Staphylococcus aureus YggT family protein (SAUSA300_1084)

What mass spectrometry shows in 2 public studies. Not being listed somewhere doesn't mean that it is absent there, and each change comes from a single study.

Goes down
- cells of Staphylococcus aureus USA300 LAC grown in TSB | 6 h vs 3 h of growth | 1.5× (n=4)
- cells of Staphylococcus aureus USA300 LAC grown in TSB | 16 h vs 3 h of growth | 1.8× (n=4)

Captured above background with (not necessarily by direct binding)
- Staphylococcus aureus USA300 Lac (JE2) cells, UV-irradiated, biotin-clicked and streptavidin-enriched | 3 µM L15 probe vs DMSO | 5.9× (n=4)
- Staphylococcus aureus USA300 Lac (JE2) cells, UV-irradiated, biotin-clicked and streptavidin-enriched | 6 µM L15 probe vs DMSO | 8.6× (n=4)